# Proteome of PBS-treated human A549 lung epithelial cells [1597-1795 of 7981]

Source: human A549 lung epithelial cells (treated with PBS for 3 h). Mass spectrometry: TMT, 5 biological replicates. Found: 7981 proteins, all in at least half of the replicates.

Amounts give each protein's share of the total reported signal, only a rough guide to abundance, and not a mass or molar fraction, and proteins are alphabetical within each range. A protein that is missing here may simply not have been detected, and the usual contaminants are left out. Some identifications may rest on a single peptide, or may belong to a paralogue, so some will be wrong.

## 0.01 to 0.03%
A0A4Z0 [0.904748026400932]; A0MNN3 [0.343291164327003]; A6NIY9 [0.891738113795791]; A8K2Z6 [0.963142061281337]; A8K5M8 [0.544972750036824]; Alanyl-tRNA editing protein Aarsd1 (AARSD1) [Q9BTE6]; L-aminoadipate-semialdehyde dehydrogenase-phosphopantetheinyl transferase (AASDHPPT) [Q9NRN7]; Multidrug resistance-associated protein 1 (ABCC1) [P33527]; Abl interactor 1 (ABI1) [Q8IZP0]; Complex I assembly factor ACAD9, mitochondrial (ACAD9) [Q9H845]; Short/branched chain specific acyl-CoA dehydrogenase, mitochondrial (ACADSB) [P45954]; Fatty acid CoA ligase Acsl3 (ACSL3) [O95573]; Actin-like protein 6A (ACTL6A) [O96019]; Adhesion G protein-coupled receptor E5 (ADGRE5) [P48960].
Arf-GAP domain and FG repeat-containing protein 1 (AGFG1) [P52594]; Acylglycerol kinase, mitochondrial (AGK) [Q53H12]; Agrin (AGRN) [O00468]; Rabankyrin-5 (ANKFY1) [Q9P2R3]; AP-1 complex subunit beta-1 (AP1B1) [Q10567]; AP-2 complex subunit alpha-2 (AP2A2) [O94973]; ADP-ribosylation factor GTPase-activating protein 1 (ARFGAP1) [Q8N6T3]; Arfaptin-1 (ARFIP1) [P53367]; Rho guanine nucleotide exchange factor 2 (ARHGEF2) [Q92974]; ADP-ribosylation factor-like protein 3 (ARL3) [P36405]; Tether containing UBX domain for GLUT4 (ASPSCR1) [Q9BZE9]; Sodium/potassium-transporting ATPase subunit beta-1 (ATP1B1) [P05026]; ATP synthase peripheral stalk subunit F6, mitochondrial (ATP5PF) [P18859]; B2R4B3 [0.290672658140339].
B2R5A8 [0.554574780058651]; B2RB10 [0.624889142205757]; B2RBD8 [0.708780082987552]; B2RD75 [0.949818968809675]; B4DUP4 [0.939029002171969]; B4E2U5 [0.789243760960475]; Pre-mRNA-splicing factor SPF27 (BCAS2) [O75934]; Dual E2 ubiquitin-conjugating enzyme/E3 ubiquitin-protein ligase BIRC6 (BIRC6) [Q9NR09]; Bystin (BYSL) [Q13895]; eIF5-mimic protein 1 (BZW2) [Q9Y6E2]; Chromobox protein homolog 8 (CBX8) [Q9HC52]; Coiled-coil and C2 domain-containing protein 1B (CC2D1B) [Q5T0F9]; Coiled-coil domain-containing protein 9 (CCDC9) [Q9Y3X0]; Coiled-coil domain-containing protein 91 (CCDC91) [Q7Z6B0].
Coiled-coil domain-containing protein 93 (CCDC93) [Q567U6]; Protein CDV3 homolog (CDV3) [Q9UKY7]; Cofilin-2 (CFL2) [Q9Y281]; Chromodomain-helicase-DNA-binding protein 1-like (CHD1L) [Q86WJ1]; Chromodomain-helicase-DNA-binding protein 3 (CHD3) [Q12873]; Charged multivesicular body protein 1a (CHMP1A) [Q9HD42]; Citron Rho-interacting kinase (CIT) [O14578]; Carboxymethylenebutenolidase homolog (CMBL) [Q96DG6]; CCR4-NOT transcription complex subunit 3 (CNOT3) [O75175]; Procollagen galactosyltransferase 1 (COLGALT1) [Q8NBJ5]; Cleavage and polyadenylation specificity factor subunit 1 (CPSF1) [Q10570]; Crooked neck-like protein 1 (CRNKL1) [Q9BZJ0]; Cleavage stimulation factor subunit 2 (CSTF2) [P33240]; Dipeptidyl peptidase 1 (CTSC) [P53634].
Cytoplasmic FMR1-interacting protein 1 (CYFIP1) [Q7L576]; Dystroglycan 1 (DAG1) [Q14118]; Small ribosomal subunit protein mS29 (DAP3) [P51398]; Probable ATP-dependent RNA helicase DDX6 (DDX6) [P26196]; Density-regulated protein (DENR) [O43583]; ATP-dependent RNA helicase DHX30 (DHX30) [Q7L2E3]; Developmentally-regulated GTP-binding protein 1 (DRG1) [Q9Y295]; Protein ECT2 (ECT2) [Q9H8V3]; Endothelial differentiation-related factor 1 (EDF1) [O60869]; Translation initiation factor eIF2B subunit gamma (EIF2B3) [Q9NR50]; Eukaryotic translation initiation factor 3 subunit K (EIF3K) [Q9UBQ5]; ELAV-like protein 1 (ELAVL1) [Q15717]; Beta-enolase (ENO3) [P13929]; Epidermal growth factor receptor kinase substrate 8-like protein 2 (EPS8L2) [Q9H6S3].
Endoplasmic reticulum resident protein 44 (ERP44) [Q9BS26]; RNA-binding protein EWS (EWSR1) [Q01844]; Exosome complex component RRP42 (EXOSC7) [Q15024]; Protein FAM107B (FAM107B) [Q9H098]; Protein FAM136A (FAM136A) [Q96C01]; Protein FAM98B (FAM98B) [Q52LJ0]; Peptidyl-prolyl cis-trans isomerase FKBP9 (FKBP9) [O95302]; Ferritin heavy chain (FTH1) [P02794]; FYVE and coiled-coil domain-containing protein 1 (FYCO1) [Q9BQS8]; Galactokinase (GALK1) [P51570]; H/ACA ribonucleoprotein complex subunit 1 (GAR1) [Q9NY12]; Transcriptional repressor p66-alpha (GATAD2A) [Q86YP4]; GRIP and coiled-coil domain-containing protein 1 (GCC1) [Q96CN9]; Golgi membrane protein 1 (GOLM1) [Q8NBJ4].
Histone H1.10 (H1-10) [Q92522]; H3BUQ2 [0.795198061128316]; Histone deacetylase 1 (HDAC1) [Q13547]; Lymphoid-specific helicase (HELLS) [Q9NRZ9]; Histone PARylation factor 1 (HPF1) [Q9NWY4]; Hypoxanthine-guanine phosphoribosyltransferase (HPRT1) [P00492]; hsa:10965 [0.78493545773697]; hsa:11051 [0.481026123936817]; hsa:153443 [0.479333637330901]; hsa:23360 [0.562486249268578]; hsa:3033 [0.500450263355907]; hsa:55178 [0.696377746870654]; hsa:60626 [0.851424877984435]; Interleukin-18 (IL18) [Q14116].
Importin-4 (IPO4) [Q8TEX9]; Immunity-related GTPase family Q protein (IRGQ) [Q8WZA9]; Interferon-stimulated gene 20 kDa protein (ISG20) [Q96AZ6]; Kinesin light chain 2 (KLC2) [Q9H0B6]; La-related protein 4B (LARP4B) [Q92615]; Uncharacterized protein (LOC102724159) [A0A0B4J2E5]; Leucine-rich repeat-containing protein 40 (LRRC40) [Q9H9A6]; Protein LTV1 homolog (LTV1) [Q96GA3]; Protein mago nashi homolog (MAGOH) [P61326]; Microtubule-associated protein RP/EB family member 2 (MAPRE2) [Q15555]; NAD-dependent malic enzyme, mitochondrial (ME2) [P23368]; MAX gene-associated protein (MGA) [Q8IWI9]; Methylmalonyl-CoA mutase, mitochondrial (MMUT) [P22033]; Large ribosomal subunit protein uL1m (MRPL1) [Q9BYD6].
Large ribosomal subunit protein uL15m (MRPL15) [Q9P015]; Large ribosomal subunit protein mL38 (MRPL38) [Q96DV4]; Large ribosomal subunit protein mL49 (MRPL49) [Q13405]; Small ribosomal subunit protein mS27 (MRPS27) [Q92552]; Small ribosomal subunit protein uS5m (MRPS5) [P82675]; Small ribosomal subunit protein uS9m (MRPS9) [P82933]; Myosin light chain 6B (MYL6B) [P14649]; N-alpha-acetyltransferase 25, NatB auxiliary subunit (NAA25) [Q14CX7]; Neudesin (NENF) [Q9UMX5]; Nuclear factor NF-kappa-B p105 subunit (NFKB1) [P19838]; NudC domain-containing protein 1 (NUDCD1) [Q96RS6]; Protein numb homolog (NUMB) [P49757]; ORC ubiquitin ligase 1 (OBI1) [Q5W0B1]; 2-oxoglutarate dehydrogenase complex component E1 (OGDH) [Q02218].
Prolyl 4-hydroxylase subunit alpha-2 (P4HA2) [O15460]; Platelet-activating factor acetylhydrolase IB subunit alpha1 (PAFAH1B3) [Q15102]; Serine/threonine-protein kinase PAK 1 (PAK1) [Q13153]; PEST proteolytic signal-containing nuclear protein (PCNP) [Q8WW12]; Pescadillo homolog (PES1) [O00541]; Serine/threonine-protein phosphatase PGAM5, mitochondrial (PGAM5) [Q96HS1]; Glycerol-3-phosphate phosphatase (PGP) [A6NDG6]; Peptidyl-prolyl cis-trans isomerase NIMA-interacting 4 (PIN4) [Q9Y237]; PIN2/TERF1-interacting telomerase inhibitor 1 (PINX1) [Q96BK5]; Procollagen-lysine,2-oxoglutarate 5-dioxygenase 1 (PLOD1) [Q02809]; DNA polymerase delta catalytic subunit (POLD1) [P28340]; Ribonucleases P/MRP protein subunit POP1 (POP1) [Q99575]; Peptidyl-prolyl cis-trans isomerase G (PPIG) [Q13427]; Peptidyl-prolyl cis-trans isomerase-like 3 (PPIL3) [Q9H2H8].
Serine/threonine-protein phosphatase 5 (PPP5C) [P53041]; Prolyl endopeptidase-like (PREPL) [Q4J6C6]; Protein kinase C alpha type (PRKCA) [P17252]; U4/U6 small nuclear ribonucleoprotein Prp31 (PRPF31) [Q8WWY3]; Proteasome subunit beta type-5 (PSMB5) [P28074]; Ras-related protein Rab-14 (RAB14) [P61106]; Ras-related protein Rab-2A (RAB2A) [P61019]; Rab-like protein 6 (RABL6) [Q3YEC7]; UV excision repair protein RAD23 homolog B (RAD23B) [P54727]; Histone-binding protein RBBP4 (RBBP4) [Q09028]; RNA-binding protein 12B (RBM12B) [Q8IXT5]; RNA-binding protein 47 (RBM47) [A0AV96]; RNA exonuclease 4 (REXO4) [Q9GZR2]; Rho-related GTP-binding protein RhoC (RHOC) [P08134].
Large ribosomal subunit protein eL18 (RPL18) [Q07020]; Large ribosomal subunit protein eL36 (RPL36) [Q9Y3U8]; Small ribosomal subunit protein eS21 (RPS21) [P63220]; Small ribosomal subunit protein uS12 (RPS23) [P62266]; Small ribosomal subunit protein eS25 (RPS25) [P62851]; Deoxynucleoside triphosphate triphosphohydrolase SAMHD1 (SAMHD1) [Q9Y3Z3]; Splicing regulator SDE2 (SDE2) [Q6IQ49]; Protein transport protein Sec23A (SEC23A) [Q15436]; Translocation protein SEC63 homolog (SEC63) [Q9UGP8]; Serpin B6 (SERPINB6) [P35237]; Sideroflexin-1 (SFXN1) [Q9H9B4]; Endophilin-B1 (SH3GLB1) [Q9Y371]; Neutral amino acid transporter B(0) (SLC1A5) [Q15758]; Electrogenic aspartate/glutamate antiporter SLC25A13, mitochondrial (SLC25A13) [Q9UJS0].
WD40 repeat-containing protein SMU1 (SMU1) [Q2TAY7]; Synaptosomal-associated protein 29 (SNAP29) [O95721]; Small nuclear ribonucleoprotein-associated proteins B and B' (SNRPB) [P14678]; Superoxide dismutase [Mn], mitochondrial (SOD2) [P04179]; Cytospin-A (SPECC1L) [Q69YQ0]; Protein SPT2 homolog (SPTY2D1) [Q68D10]; STAM-binding protein (STAMBP) [O95630]; Striatin-3 (STRN3) [Q13033]; Striatin-4 (STRN4) [Q9NRL3]; Syntaxin-binding protein 3 (STXBP3) [O00186]; Supervillin (SVIL) [O95425]; Synaptopodin (SYNPO) [Q8N3V7]; TBC1 domain family member 15 (TBC1D15) [Q8TC07]; FAST kinase domain-containing protein 4 (TBRG4) [Q969Z0].
Protein TFG (TFG) [Q92734]; THO complex subunit 6 (THOC6) [Q86W42]; THO complex subunit 7 (THOC7) [Q6I9Y2]; TIP41-like protein (TIPRL) [O75663]; Tensin-3 (TNS3) [Q68CZ2]; Tripeptidyl-peptidase 2 (TPP2) [P29144]; Transformer-2 protein homolog alpha (TRA2A) [Q13595]; Transformer-2 protein homolog beta (TRA2B) [P62995]; E3 ubiquitin-protein ligase TRIM33 (TRIM33) [Q9UPN9]; TSC22 domain family protein 1 (TSC22D1) [Q15714]; Ubiquitin-like protein 4A (UBL4A) [P11441]; UBX domain-containing protein 1 (UBXN1) [Q04323]; Unconventional prefoldin RPB5 interactor 1 (URI1) [O94763]; U3 small nucleolar RNA-associated protein 6 homolog (UTP6) [Q9NYH9].
Vesicle-associated membrane protein-associated protein B/C (VAPB) [O95292]; Serine/threonine-protein kinase VRK1 (VRK1) [Q99986]; Pre-mRNA-splicing factor SYF1 (XAB2) [Q9HCS7].